## Human HEK293 cells treated with the AEP inhibitor MVO26630 versus untreated cells

Asparagine endopeptidase (AEP, also called legumain) is a cysteine protease that cuts proteins mainly after asparagine residues. It is best known in lysosomes, but it has also been found in the nucleus. HEK293 cells were treated for 24 hours with MVO26630, a specific AEP inhibitor, and compared with untreated cells by label-free proteomics. Proteins that AEP normally degrades would be expected to accumulate when it is inhibited.

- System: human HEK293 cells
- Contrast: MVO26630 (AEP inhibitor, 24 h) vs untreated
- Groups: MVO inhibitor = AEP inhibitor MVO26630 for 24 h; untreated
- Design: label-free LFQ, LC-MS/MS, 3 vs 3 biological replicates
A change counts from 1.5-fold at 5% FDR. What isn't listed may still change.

Of 2831 proteins tested, 27 were higher and 9 lower in “MVO inhibitor” than in “untreated”.

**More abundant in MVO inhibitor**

| Gene name | Accession | Description | Fold change | Replicates agreeing | q |
| --- | --- | --- | --- | --- | --- |
| CPNE1 | Q99829 | Copine-1 | 2-fold | 3/3 | 0.03 |
| SPTLC2 | O15270 | Serine palmitoyltransferase 2 | 1.9-fold | 3/3 | 0.03 |
| UGP2 | Q16851 | UTP--glucose-1-phosphate uridylyltransferase | 1.9-fold | 3/3 | 0.03 |
| G6PD | P11413 | Glucose-6-phosphate 1-dehydrogenase | 1.8-fold | 3/3 | 0.03 |
| OXCT1 | P55809 | Succinyl-CoA:3-ketoacid coenzyme A transferase 1, mitochondrial | 1.8-fold | 3/3 | 0.03 |
| SYNJ2BP | P57105 | Synaptojanin-2-binding protein | 1.8-fold | 2/2 | 0.05 |
| PHGDH | O43175 | D-3-phosphoglycerate dehydrogenase | 1.8-fold | 3/3 | 0.03 |
| RBM17 | Q96I25 | Splicing factor 45 | 1.7-fold | 3/3 | 0.03 |
| GMPR2 | Q9P2T1 | GMP reductase 2 | 1.7-fold | 3/3 | 0.04 |
| HARS1 | P12081 | Histidine--tRNA ligase, cytoplasmic | 1.7-fold | 3/3 | 0.04 |
| ALDH2 | P05091 | Aldehyde dehydrogenase, mitochondrial | 1.7-fold | 3/3 | 0.04 |
| DLD | P09622 | Dihydrolipoyl dehydrogenase, mitochondrial | 1.7-fold | 3/3 | 0.03 |
| ATP5F1A | P25705 | ATP synthase F(1) complex subunit alpha, mitochondrial | 1.6-fold | 3/3 | 0.03 |
| CTH | P32929 | Cystathionine gamma-lyase | 1.6-fold | 3/3 | 0.03 |
| PPP5C | P53041 | Serine/threonine-protein phosphatase 5 | 1.6-fold | 3/3 | 0.02 |
| YBX1 | P67809 | Y-box-binding protein 1 | 1.6-fold | 3/3 | 0.03 |
| WARS1 | P23381 | Tryptophan--tRNA ligase, cytoplasmic | 1.6-fold | 3/3 | 0.04 |
| PHAX | Q9H814 | Phosphorylated adapter RNA export protein | 1.6-fold | 3/3 | 0.04 |
| IMPDH2 | P12268 | Inosine-5'-monophosphate dehydrogenase 2 | 1.6-fold | 3/3 | 0.03 |
| FKBP8 | Q14318 | Peptidyl-prolyl cis-trans isomerase FKBP8 | 1.6-fold | 3/3 | 0.03 |
| CCNB1 | P14635 | G2/mitotic-specific cyclin-B1 | 1.5-fold | 3/3 | 0.04 |
| UGDH | O60701 | UDP-glucose 6-dehydrogenase | 1.5-fold | 3/3 | 0.04 |
| SAMM50 | Q9Y512 | Sorting and assembly machinery component 50 homolog | 1.5-fold | 3/3 | 0.03 |
| NAMPT | P43490 | Nicotinamide phosphoribosyltransferase | 1.5-fold | 3/3 | 0.03 |
| FSCN1 | Q16658 | Fascin | 1.5-fold | 3/3 | 0.05 |
| SRP54 | P61011 | Signal recognition particle subunit SRP54 | 1.5-fold | 3/3 | 0.04 |
| TXNRD1 | Q16881 | Thioredoxin reductase 1, cytoplasmic | 1.5-fold | 3/3 | 0.04 |

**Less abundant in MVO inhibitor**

| Gene | Protein id | Name | Fold change | Replicates agreeing | q |
| --- | --- | --- | --- | --- | --- |
| AMOT | Q4VCS5 | Angiomotin | 2.1-fold | 3/3 | 0.003 |
| YME1L1 | Q96TA2 | ATP-dependent zinc metalloprotease YME1L1 | 1.7-fold | 3/3 | 0.04 |
| TRMT6 | Q9UJA5 | tRNA (adenine(58)-N(1))-methyltransferase non-catalytic subunit TRM6 | 1.6-fold | 3/3 | 0.04 |
| ZNF207 | O43670 | BUB3-interacting and GLEBS motif-containing protein ZNF207 | 1.6-fold | 3/3 | 0.04 |
| SRSF6 | Q13247 | Serine/arginine-rich splicing factor 6 | 1.6-fold | 3/3 | 0.03 |
| EIF2A | Q9BY44 | Eukaryotic translation initiation factor 2A | 1.6-fold | 3/3 | 0.03 |
| ZC3H15 | Q8WU90 | Zinc finger CCCH domain-containing protein 15 | 1.5-fold | 3/3 | 0.04 |
| COASY | Q13057 | Bifunctional coenzyme A synthase | 1.5-fold | 3/3 | 0.03 |
| SNRNP70 | P08621 | U1 small nuclear ribonucleoprotein 70 kDa | 1.5-fold | 3/3 | 0.04 |

The changes are modest, none much beyond two-fold, and more proteins rise than fall. Those that rise include metabolic enzymes (G6PD, PHGDH, UGP2, UGDH, IMPDH2), several mitochondrial proteins and cyclin B1. A rise after inhibition does not by itself show direct cleavage by AEP, and some changes may be indirect effects of the inhibitor on the cells.